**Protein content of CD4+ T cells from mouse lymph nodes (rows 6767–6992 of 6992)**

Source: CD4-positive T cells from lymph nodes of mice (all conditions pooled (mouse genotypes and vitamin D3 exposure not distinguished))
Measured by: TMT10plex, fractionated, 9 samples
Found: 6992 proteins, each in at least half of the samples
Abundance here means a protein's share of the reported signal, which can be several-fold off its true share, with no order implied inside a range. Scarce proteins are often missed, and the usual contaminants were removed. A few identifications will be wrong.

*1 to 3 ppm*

| gene name | accession | description |
| --- | --- | --- |
| Adam9 | Q61072 | Disintegrin and metalloproteinase domain-containing protein 9 |
| Aff1 | O88573 | AF4/FMR2 family member 1 |
| Aggf1 | Q7TN31 | Angiogenic factor with G patch and FHA domains 1 |
| Aldh1l1 | Q8R0Y6 | Cytosolic 10-formyltetrahydrofolate dehydrogenase |
| Anapc16 | Q9CPV2 | Anaphase-promoting complex subunit 16 |
| Appl2 | Q8K3G9 | DCC-interacting protein 13-beta |
| Arhgap19 | Q8BRH3 | Rho GTPase-activating protein 19 |
| Arhgef3 | Q91X46 | Rho guanine nucleotide exchange factor 3 |
| Arid3b | Q9Z1N7 | AT-rich interactive domain-containing protein 3B |
| Arln | Q99M08 | Sarcoplasmic/endoplasmic reticulum calcium ATPase regulator ARLN |
| Atxn1l | P0C7T6 | Ataxin-1-like |
| Azi2 | Q9QYP6 | 5-azacytidine-induced protein 2 |
| Bach1 | P97302 | Transcription regulator protein BACH1 |
| Bcam | Q9R069 | Basal cell adhesion molecule |
| Bcdin3d | Q91YP1 | RNA 5'-monophosphate methyltransferase |
| Bcr | Q6PAJ1 | Breakpoint cluster region protein |
| Btbd2 | E9PUS2 |  |
| C2cd3 | Q52KB6 | C2 domain-containing protein 3 |
| Ccdc117 | Q6PB51 | Coiled-coil domain-containing protein 117 |
| Ccdc61 | Q3UJV1 | Centrosomal protein CCDC61 |
| Cd151 | O35566 | CD151 antigen |
| Cd160 | O88875 | CD160 antigen |
| Cd36 | Q08857 | Platelet glycoprotein 4 |
| Cdc42bpg/Dmpk | Q80UW5 | Serine/threonine-protein kinase MRCK gamma |
| Cenpn | Q9CZW2 | Centromere protein N |
| Chsy1 | Q6ZQ11 | Chondroitin sulfate synthase 1 |
| Cish | Q62225 | Cytokine-inducible SH2-containing protein |
| Cklf | Q9DAS1 | Chemokine-like factor |
| Clec2i | Q9WVF9 | C-type lectin domain family 2 member I |
| Cmtm7 | Q9ESD6 | CKLF-like MARVEL transmembrane domain-containing protein 7 |
| Cox6a1 | P43024 | Cytochrome c oxidase subunit 6A1, mitochondrial |
| Creld1 | Q91XD7 | Protein disulfide isomerase Creld1 |
| Crem | P27699 | cAMP-responsive element modulator |
| Ctdsp2 | Q8BX07 | Carboxy-terminal domain RNA polymerase II polypeptide A small phosphatase 2 |
| D630039A03Rik | Q8K0M7 | RIKEN cDNA D630039A03 gene |
| Dcaf12 | Q8BGZ3 | DDB1- and CUL4-associated factor 12 |
| Dcaf17 | Q3TUL7 | DDB1- and CUL4-associated factor 17 |
| Dcun1d3 | Q8K0V2 | DCN1-like protein 3 |
| Dip2c | E9PWR4 | Disco interacting protein 2 homolog C |
| Dnajc14 | Q921R4 | DnaJ homolog subfamily C member 14 |
| Dnmbp | Q6TXD4 | Dynamin-binding protein |
| Dock6 | Q8VDR9 | Dedicator of cytokinesis protein 6 |
| Dusp6 | Q9DBB1 | Dual specificity protein phosphatase 6 |
| Ehbp1 | Q69ZW3 | EH domain-binding protein 1 |
| Enpp1 | P06802 | Ectonucleotide pyrophosphatase/phosphodiesterase family member 1 |
| Etfbkmt | Q80ZM3 | Electron transfer flavoprotein beta subunit lysine methyltransferase |
| Ext1 | P97464 | Exostosin-1 |
| F13a1 | Q8BH61 | Coagulation factor XIII A chain |
| F5 | O88783 | Coagulation factor V |
| Fbxo42 | Q6PDJ6 | F-box only protein 42 |
| Fbxw8 | Q8BIA4 | F-box/WD repeat-containing protein 8 |
| Fchsd1 | Q6PFY1 | F-BAR and double SH3 domains protein 1 |
| Fhip1b | Q3U2I3 | FHF complex subunit HOOK-interacting protein 1B |
| Foxp4 | Q9DBY0 | Forkhead box protein P4 |
| Fut11 | Q8BHC9 | GDP-fucose protein O-fucosyltransferase 4 |
| Fyco1 | Q8VDC1 | FYVE and coiled-coil domain-containing protein 1 |
| Gm21887 | J3QQ04 |  |
| Gp1ba | O35930 | Platelet glycoprotein Ib alpha chain |
| Gpam | Q61586 | Glycerol-3-phosphate acyltransferase 1, mitochondrial |
| Gpatch2 | Q7TQC7 | G patch domain-containing protein 2 |
| Gpsm2 | Q8VDU0 | G-protein-signaling modulator 2 |
| Grpel2 | O88396 | GrpE protein homolog 2, mitochondrial |
| Gtpbp8 | Q9CY28 | GTP-binding protein 8 |
| Heatr5a | Q5PRF0 | HEAT repeat-containing protein 5A |
| Hemk2 | Q6SKR2 | Methyltransferase HEMK2 |
| Herc6 | F2Z461 | E3 ISG15--protein ligase Herc6 |
| Hid1 | Q8R1F6 | Protein HID1 |
| Hmox1 | P14901 | Heme oxygenase 1 |
| Hspa13 | Q8BM72 | Heat shock 70 kDa protein 13 |
| Ifnar2 | O35664 | Interferon alpha/beta receptor 2 |
| Il10rb | Q61190 | Interleukin-10 receptor subunit beta |
| Il12rb2 | P97378 | Interleukin-12 receptor subunit beta-2 |
| Il2 | P04351 | Interleukin-2 |
| Irf5 | P56477 | Interferon regulatory factor 5 |
| Itga4 | Q00651 | Integrin alpha-4 |
| Itga7 | Q61738 | Integrin alpha-7 |
| Jag2 | Q9QYE5 | Protein jagged-2 |
| Kdm8 | Q9CXT6 | Bifunctional peptidase and arginyl-hydroxylase JMJD5 |
| Kiaa0753 | Q6A000 | Protein moonraker |
| Kif13a | Q9EQW7 | Kinesin-like protein KIF13A |
| Kif1c | O35071 | Kinesin-like protein KIF1C |
| Krt8 | P11679 | Keratin, type II cytoskeletal 8 |
| Lamtor5 | Q9D1L9 | Ragulator complex protein LAMTOR5 |
| Lime1 | Q9EQR5 | Lck-interacting transmembrane adapter 1 |
| Limk1 | P53668 | LIM domain kinase 1 |
| Lmtk2 | Q3TYD6 | Serine/threonine-protein kinase LMTK2 |
| Ltf | P08071 | Lactotransferrin |
| Ly6c2/Ly6c1 | P0CW03 | Lymphocyte antigen 6C2 |
| Lysmd3 | Q99LE3 | LysM and putative peptidoglycan-binding domain-containing protein 3 |
| Maoa | Q64133 | Amine oxidase [flavin-containing] A |
| Map2k5 | Q9WVS7 | Dual specificity mitogen-activated protein kinase kinase 5 |
| Map3k11 | Q80XI6 | Mitogen-activated protein kinase kinase kinase 11 |
| Map4k5 | Q8BPM2 | Mitogen-activated protein kinase kinase kinase kinase 5 |
| Mcph1 | Q7TT79 | Microcephalin |
| Mdm1 | Q9D067 | Nuclear protein MDM1 |
| Mex3d | Q3UE17 | RNA-binding protein MEX3D |
| Mppe1 | Q80XL7 | Metallophosphoesterase 1 |
| Ms4a6b | Q99N09 | Membrane-spanning 4-domains subfamily A member 6B |
| Mtbp | Q8BJS8 | Mdm2-binding protein |
| Mterf3 | Q8R3J4 | Transcription termination factor 3, mitochondrial |
| Mtfr1 | Q99MB2 | Mitochondrial fission regulator 1 |
| Muc13 | P19467 | Mucin-13 |
| N4bp3 | Q8C7U1 | NEDD4-binding protein 3 |
| Naa38 | Q9D2U5 | N-alpha-acetyltransferase 38, NatC auxiliary subunit |
| Nckap5l | Q6GQX2 | Nck-associated protein 5-like |
| Nek3 | Q9R0A5 | Serine/threonine-protein kinase Nek3 |
| Noct | O35710 | Nocturnin |
| Nprl3 | Q8VIJ8 | GATOR1 complex protein NPRL3 |
| Ntmt1 | Q8R2U4 | N-terminal Xaa-Pro-Lys N-methyltransferase 1 |
| Ocrl | Q6NVF0 | Inositol polyphosphate 5-phosphatase OCRL |
| P2rx7 | Q9Z1M0 | P2X purinoceptor 7 |
| Paqr4 | Q9JJE4 | Progestin and adipoQ receptor family member 4 |
| Phf11b | B4XVQ1 | PHD finger protein 11-like |
| Piga | Q64323 | Phosphatidylinositol N-acetylglucosaminyltransferase subunit A |
| Pik3ap1 | Q9EQ32 | Phosphoinositide 3-kinase adapter protein 1 |
| Pim2 | Q62070 | Serine/threonine-protein kinase pim-2 |
| Plekha7 | Q3UIL6 | Pleckstrin homology domain-containing family A member 7 |
| Plekhm1 | Q7TSI1 | Pleckstrin homology domain-containing family M member 1 |
| Plxnd1 | Q3UH93 | Plexin-D1 |
| Polh | Q9JJN0 | DNA polymerase eta |
| Pot1b | H7BX60 | Protection of telomeres protein 1 |
| Ppp1r37 | Q8BKR5 | Protein phosphatase 1 regulatory subunit 37 |
| Prf1 | P10820 | Perforin-1 |
| Ptprs | B0V2N1 | Receptor-type tyrosine-protein phosphatase S |
| Q3TEI4 | Q3TEI4 | Uncharacterized protein C15orf39 homolog |
| Q5EBG8 | Q5EBG8 | Uncharacterized protein C1orf50 homolog |
| Q8C3W1 | Q8C3W1 | Uncharacterized protein C1orf198 homolog |
| Q9CRW3 | Q9CRW3 | UPF0538 protein C2orf76 homolog |
| Q9D9H8 | Q9D9H8 | Mitochondrial protein C2orf69 homolog |
| Rab33a | P97950 | Ras-related protein Rab-33A |
| Rab37 | Q9JKM7 | Ras-related protein Rab-37 |
| Rab3d | P35276 | Ras-related protein Rab-3D |
| Rad51b | O35719 | DNA repair protein RAD51 homolog 2 |
| Rad9a | Q9Z0F6 | Cell cycle checkpoint control protein RAD9A |
| Ralgapa2 | A3KGS3 | Ral GTPase-activating protein subunit alpha-2 |
| Rbms2 | Q8VC70 | RNA-binding motif, single-stranded-interacting protein 2 |
| Rccd1 | Q8BTU7 | RCC1 domain-containing protein 1 |
| Rce1 | P57791 | CAAX prenyl protease 2 |
| Rgp1 | Q8BHT7 | RAB6A-GEF complex partner protein 2 |
| Rinl | Q80UW3 | Ras and Rab interactor-like protein |
| Ripor1 | Q68FE6 | Rho family-interacting cell polarization regulator 1 |
| Rnf41 | Q8BH75 | E3 ubiquitin-protein ligase NRDP1 |
| Rubcn | Q80U62 | Run domain Beclin-1-interacting and cysteine-rich domain-containing protein |
| Sac3d1 | A6H687 | SAC3 domain-containing protein 1 |
| Sall2 | Q9QX96 | Sal-like protein 2 |
| Scap | Q6GQT6 | Sterol regulatory element-binding protein cleavage-activating protein |
| Sdccag8 | Q80UF4 | Serologically defined colon cancer antigen 8 homolog |
| Sdhd | Q9CXV1 | Succinate dehydrogenase [ubiquinone] cytochrome b small subunit, mitochondrial |
| Setd5 | Q5XJV7 | Histone-lysine N-methyltransferase SETD5 |
| Sfi1 | Q3UZY0 | Protein SFI1 homolog |
| Sidt1 | Q6AXF6 | SID1 transmembrane family member 1 |
| Siva1 | O54926 | Apoptosis regulatory protein Siva |
| Ski | Q60698 | Ski oncogene |
| Slc27a1 | Q60714 | Long-chain fatty acid transport protein 1 |
| Slc9a6 | A1L3P4 | Sodium/hydrogen exchanger 6 |
| Smpd2 | O70572 | Sphingomyelin phosphodiesterase 2 |
| Smpdl3a | P70158 | Cyclic GMP-AMP phosphodiesterase SMPDL3A |
| Snx19 | Q6P4T1 | Sorting nexin-19 |
| Sowahc | Q8C0J6 | Ankyrin repeat domain-containing protein SOWAHC |
| Spata2 | Q8K004 | Spermatogenesis-associated protein 2 |
| St6galnac4 | Q9R2B6 | Alpha-N-acetyl-neuraminyl-2,3-beta-galactosyl-1,3-N-acetyl-galactosaminide alpha-2,6-sialyltransferase |
| St8sia4 | Q64692 | CMP-N-acetylneuraminate-poly-alpha-2,8-sialyltransferase |
| Stxbp1 | O08599 | Syntaxin-binding protein 1 |
| Synj2 | Q9D2G5 | Synaptojanin-2 |
| Taf4b | G5E8Z2 | Transcription initiation factor TFIID subunit 4B |
| Talpid3 | E9PV87 | Protein TALPID3 |
| Taz | I7HJS2 |  |
| Tbc1d23 | Q8K0F1 | TBC1 domain family member 23 |
| Tbxas1 | P36423 | Thromboxane-A synthase |
| Tfb2m | Q3TL26 | Dimethyladenosine transferase 2, mitochondrial |
| Tgfbr3 | O88393 | Transforming growth factor beta receptor type 3 |
| Thnsl1 | Q8BH55 | Threonine synthase-like 1 |
| Timp3 | P39876 | Metalloproteinase inhibitor 3 |
| Tle4 | Q62441 | Transducin-like enhancer protein 4 |
| Tmcc1 | Q69ZZ6 | Transmembrane and coiled-coil domains protein 1 |
| Tmem131l | Q3U3D7 | Transmembrane protein 131-like |
| Tmem222 | Q8BVA2 | Transmembrane protein 222 |
| Tnfrsf25 | B1AWN9 | Tumor necrosis factor receptor superfamily, member 25 |
| Top1mt | Q8R4U6 | DNA topoisomerase I, mitochondrial |
| Trappc6a | Q78XR0 | Trafficking protein particle complex subunit 6A |
| Trbv19 | P04212 | T-cell receptor beta chain V region LB2 |
| Troap | B7ZNG4 | Tastin |
| Tsc22d2 | E9Q7M2 | TSC22 domain family protein 2 |
| Ttc19 | Q8CC21 | Tetratricopeptide repeat protein 19, mitochondrial |
| Ttc32 | Q9DAC7 | Tetratricopeptide repeat protein 32 |
| Tubgcp4 | Q9D4F8 | Gamma-tubulin complex component 4 |
| Txndc16 | Q7TN22 | Thioredoxin domain-containing protein 16 |
| Ubtd2 | Q6PGH0 | Ubiquitin domain-containing protein 2 |
| Ubxn11 | Q9D572 | UBX domain-containing protein 11 |
| Ugcg | O88693 | Ceramide glucosyltransferase |
| Unkl | Q5FWH2 | Putative E3 ubiquitin-protein ligase UNKL |
| Vamp5 | Q9Z2P8 | Vesicle-associated membrane protein 5 |
| Wee1 | P47810 | Wee1-like protein kinase |
| Zcchc2 | Q69ZB8 | Zinc finger CCHC domain-containing protein 2 |
| Zdhhc18 | Q5Y5T2 | Palmitoyltransferase ZDHHC18 |
| Zdhhc7 | Q91WU6 | Palmitoyltransferase ZDHHC7 |
| Zfat | Q7TS63 | Zinc finger protein ZFAT |
| Zfp617 | Q91WM0 | Zfp617 protein |
| Zfp809 | G3X9G7 | Zinc finger protein 809 |
| Zfp84 | Q9D654 | Zinc finger protein 84 |
| Zfp868 | Q3UTQ6 | Zinc finger protein 868 |
| Zfyve21 | Q8VCM3 | Zinc finger FYVE domain-containing protein 21 |
| Znf12/Rbak | Q7TSI0 | Zinc finger protein 12 |
| Znf335 | A2A5K6 | Zinc finger protein 335 |
| Znrf2 | Q71FD5 | E3 ubiquitin-protein ligase ZNRF2 |
| Zscan25 | B2RX31 | Zinc finger and SCAN domain containing 25 |

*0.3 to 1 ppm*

| gene name | accession | protein |
| --- | --- | --- |
| Acsl6 | Q91WC3 | Long-chain-fatty-acid--CoA ligase 6 |
| Btbd8 | D3YUB6 | BTB/POZ domain-containing protein 8 |
| Casp4 | P70343 | Caspase-4 |
| E2f1 | Q61501 | Transcription factor E2F1 |
| Gpn3 | Q9D3W4 | GPN-loop GTPase 3 |
| Heca | Q3V1N5 | Hdc homolog, cell cycle regulator |
| Kptn | Q8VCX6 | KICSTOR complex protein kaptin |
| Lrig1 | P70193 | Leucine-rich repeats and immunoglobulin-like domains protein 1 |
| Lrrcc1 | Q69ZB0 | Leucine-rich repeat and coiled-coil domain-containing protein 1 |
| Nbr1 | P97432 | Next to BRCA1 gene 1 protein |
| Nckipsd | Q9ESJ4 | NCK-interacting protein with SH3 domain |
| Pafah2 | Q8VDG7 | Platelet-activating factor acetylhydrolase 2, cytoplasmic |
| Paxx | Q8K0Y7 | Protein PAXX |
| Pla2g15 | Q8VEB4 | Lysosomal phospholipase A and acyltransferase |
| Slc43a2 | Q8CGA3 | Large neutral amino acids transporter small subunit 4 |
| Tbkbp1 | A2A9T0 | TANK-binding kinase 1-binding protein 1 |
| Zfp26 | P10076 | Zinc finger protein 26 |

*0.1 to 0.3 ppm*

| symbol | protein id | name |
| --- | --- | --- |
| Gstcd | Q5RL51 | Glutathione S-transferase C-terminal domain-containing protein |
| Gtpbp3 | Q923K4 | 5-taurinomethyluridine-[tRNA] synthase subunit GTPB3, mitochondrial |

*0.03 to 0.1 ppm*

| symbol | accession | protein |
| --- | --- | --- |
| Nphp3 | Q7TNH6 | Nephrocystin-3 |